Title: Pseudomonas putida Signal recognition particle protein (ffh)

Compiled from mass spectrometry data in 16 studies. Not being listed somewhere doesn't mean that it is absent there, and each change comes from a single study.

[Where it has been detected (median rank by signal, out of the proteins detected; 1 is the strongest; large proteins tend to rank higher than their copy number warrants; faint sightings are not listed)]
* cultured cells [no. 490 of 2000 (15 studies, middle half 450 to 540)]

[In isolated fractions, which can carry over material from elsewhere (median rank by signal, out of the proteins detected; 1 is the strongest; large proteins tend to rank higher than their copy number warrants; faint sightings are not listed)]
* cultured cells, membranes [no. 660 of 2400 (1 study)]

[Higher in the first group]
* acetate-evolved clone vs parental strain, both grown in 100 mM acetate, in genome-reduced Pseudomonas putida KT2440 SEM1.4 cells grown on acetate minimal medium: 1.5× (n=4)
* gacA E197K and fabB L77P double mutant vs parental strain, both grown in 100 mM acetate, in genome-reduced Pseudomonas putida KT2440 SEM1.4 cells grown on acetate minimal medium: 1.5× (n=4)